Title: agpat5 1-acyl-sn-glycerol-3-phosphate acyltransferase epsilon, Danio rerio

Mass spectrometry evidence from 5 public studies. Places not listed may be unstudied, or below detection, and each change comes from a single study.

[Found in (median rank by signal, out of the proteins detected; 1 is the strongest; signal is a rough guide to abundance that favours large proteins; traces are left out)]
- PAC2 cells  rank 1100 of 6400 (1 study)
- sperm  rank 2200 of 4700 (1 study)
- ventricle  rank 2200 of 5000 (1 study)
- atrium  rank 2700 of 5300 (1 study)
- larval trunk  rank 3100 of 6800 (1 study)
- liver  rank 2900 of 5200 (1 study)